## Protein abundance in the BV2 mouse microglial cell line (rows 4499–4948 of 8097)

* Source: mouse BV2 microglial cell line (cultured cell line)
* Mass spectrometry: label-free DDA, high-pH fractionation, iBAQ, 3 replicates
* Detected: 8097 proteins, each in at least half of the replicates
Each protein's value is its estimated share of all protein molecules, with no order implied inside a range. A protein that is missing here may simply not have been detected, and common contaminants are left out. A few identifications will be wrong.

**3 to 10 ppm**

* Aars2
* Abcb10
* Abcd4
* Abi3
* Abl2
* Acad11
* Adam9
* Aftph
* Agl
* Aldh1l1
* Alg13
* Amfr
* Ammecr1l
* Ampd3
* Anapc7
* Angptl2
* Ankle2
* Ankmy2
* Ankrd28
* Ankrd49
* Ankrd52
* Ankzf1
* Ano10
* Ap3s2
* Ap4e1
* Ap5b1
* App
* Appl2
* Araf
* Arb2a
* Arhgef10l
* Arhgef11
* Arid2
* Arl14ep
* Arl15
* Arl2bp
* Arl6
* Arl6ip4
* Arrdc1
* Asap1
* Asb6
* Ascc2
* Ascc3
* Atad2
* Atf7
* Atg2a
* Avl9
* B3gat3
* B4galt1
* B4galt7
* Bcl10
* Bmp2k
* Bub1b
* C1d
* C1qtnf3
* Cadm1
* Cars2
* Casp9
* Ccdc127
* Ccdc59
* Ccdc85c
* Ccdc88a
* Ccdc97
* Ccnl2
* Cd14
* Cdkn2c
* Chek2
* Chkb
* Chmp1b2
* Chuk
* Cln6
* Cnep1r1
* Cnot11
* Cnot7
* Cnp
* Coq8b
* Coro2a
* Cpd
* Cradd
* Creld1
* Ctu1
* Cyp27a1
* Cyth1
* Dalrd3
* Dcun1d2
* Dcun1d3
* Ddx49
* Dennd6a
* Diaph2
* Dmap1
* Dnajb14
* Dnajc1
* Dnajc16
* Dnajc25
* Dnttip1
* Dok2
* Dpagt1
* Dph1
* Eaf1
* Ecsit
* Edem2
* Eef1akmt2
* Eepd1
* Efr3a
* Ehmt2
* Eif4ebp2
* Elavl4/Elavl2
* Ell
* Emilin2
* Engase
* Epm2aip1
* Ero1b
* Etv6
* Exog
* Extl2
* Eya3
* F8a1
* Fadd
* Fam111a
* Fam234a
* Fars2
* Fbxl18
* Fbxo6
* Fbxo7
* Ferry3
* Fhip2a
* Fitm2
* Fkbpl
* Fli1
* Fmc1
* Fmnl3
* Fn3krp
* Fnbp4
* Fra10ac1
* Galnt1
* Galnt12
* Galt
* Gcc1
* Gde1
* Gdpgp1
* Gins2
* Glt8d1
* Gnl3l
* Gopc
* Gpcpd1
* Gstt3
* Gtf3c1
* Gtpbp3
* Gtpbp8
* Gvin1
* Gyg1
* Hal
* Haus2
* Haus4
* Haus7
* Heatr5b
* Hgsnat
* Hivep3
* Hmmr
* Homer1
* Hspa1b
* Hspg2
* Ier3ip1
* Ifrd1
* Igfbp2
* Ints1
* Ints10
* Ints14
* Ints5
* Ints6
* Itga6
* Itgav
* Itm2b
* Itpr2
* Itprid2
* Iws1
* Jak1
* Jund
* Kat7
* Kcmf1
* Kct2
* Keap1
* Kif15
* Kif23
* Knstrn
* Kntc1
* Lemd2
* Leng8
* Leprot
* Lmo2
* Lonp2
* Lpcat2
* Lpcat4
* Lsm7
* Maged1
* Map4k1
* Map4k5
* Mapkapk3
* Mapkapk5
* Marco
* Mau2
* Mbd1
* Mbd2
* Mcub
* Mdc1
* Meak7
* Med17
* Med18
* Med19
* Med22
* Med30
* Med8
* Mef2a
* Mettl2
* Mettl27
* Mettl5
* Mettl6
* Mfn2
* Mfsd12
* Micu2
* Mindy2
* Mindy3
* Mitd1
* Mkln1
* Mknk1
* Mkrn1
* Mlh1
* Morf4l1
* Mospd1
* Mphosph8
* Mrpl35
* Mrtfb
* Mtmr1
* Mto1
* Mtrr
* Mvk
* Nabp2
* Naf1
* Nat2
* Nbas
* Ndufaf5
* Neurl2
* Nfx1
* Nfxl1
* Nkap
* Nmnat3
* Noa1
* Nol8
* Nom1
* Nrf1
* Nsmce2
* Nsun5
* Nt5dc1
* Nubpl
* Nudt19
* Nudt7
* Nusap1
* Ogfod3
* Opa3
* Orc2
* Orc3
* Ormdl1
* Otud4
* Pank2
* Pard6b
* Parp10
* Parp4
* Pdf
* Pex26
* Pfkfb3
* Pigu
* Pigx
* Pik3cd
* Pitpnc1
* Pkn2
* Plcl2
* Plekhm1
* Pnkd
* Pogz
* Polr3c
* Polr3f
* Polr3k
* Pou2f1
* Ppip5k2
* Ppp1r12b
* Ppp1r12c
* Prrc2a
* Psen2
* Psme4
* Ptbp2
* Pten
* Ptpn9
* Pus7l
* Q3U6N9 UPF0488 protein C8orf33 homolog
* Q5XFZ0 UPF0711 protein C18orf21 homolog
* Q80X32 UPF0461 protein C5orf24 homolog
* Q922M7 Ashwin
* Rab20
* Rab3d
* Rab4a
* Racgap1
* Rai14
* Ralgapa2
* Rbm5
* Rbm6
* Rbsn
* Rcbtb2
* Rdh14
* Reep3
* Retreg3
* Rfx1
* Ring1
* Ripor1
* Rnf115
* Rnf14
* Rnf40
* Rngtt
* Rock1
* Rpap1
* Rpusd4
* Rsrc1
* Rufy2
* Rybp
* Sall1
* Samsn1
* Scarb1
* Septin3
* Sergef
* Setd7
* Sh2b2
* Slc11a1
* Slc12a6
* Slc17a5
* Slc23a2
* Slc25a16
* Slc25a26
* Slc25a44
* Slc25a51
* Slc29a3
* Slc2a6
* Slc30a6
* Slc35c1
* Slc39a10
* Slc39a6
* Slc43a2
* Slc44a2
* Slc4a7
* Slc9a8
* Slfn9
* Slmap
* Smad2
* Smarcad1
* Smarcd1
* Smg9
* Spi1
* Spin1
* Srbd1
* Stambp
* Stard3nl
* Sugp1
* Suz12
* Swi5
* Syne3
* Synj1
* Tacc1
* Tacc3
* Taf5l
* Tarbp1
* Tasor
* Tax1bp1
* Tbc1d10b
* Tbc1d16
* Tbc1d24
* Tbc1d4
* Tbc1d9b
* Tcf25
* Tdp1
* Telo2
* Tfb1m
* Tfe3
* Tfeb
* Tgoln1/Tgoln2
* Thada
* Them6
* Thg1l
* Timmdc1
* Tmed8
* Tmem115
* Tmem144
* Tmem161b
* Tmem268
* Tmf1
* Tmtc3
* Toe1
* Tom1l1
* Tpcn1
* Traf6
* Triap1
* Trim56
* Trio
* Trip11
* Tsc1
* Tubgcp4
* Tulp3
* Twsg1
* Txndc15
* Txnrd3
* Tyw3
* Ubac1
* Ubac2
* Ubap1
* Ubiad1
* Ubp1
* Ubr1
* Ubr5
* Uck1
* Upf2
* Urb1
* Uri1
* Usp16
* Usp25
* Uvrag
* Uxt
* Vamp2
* Vps37a
* Vps37c
* Vsir
* Wasl
* Wbp4
* Wdr13
* Wdr33
* Wdr70
* Wdsub1
* Wrnip1
* Wwp2
* Xrcc4
* Xrn1
* Xylt2
* Yeats4
* Zcchc9
* Zdhhc20
* Zdhhc21
* Zfp36l2
* Zfyve16
* Zfyve26
* Zmynd8
* Znf598
* Znfx1
* Znhit3
* Zyg11b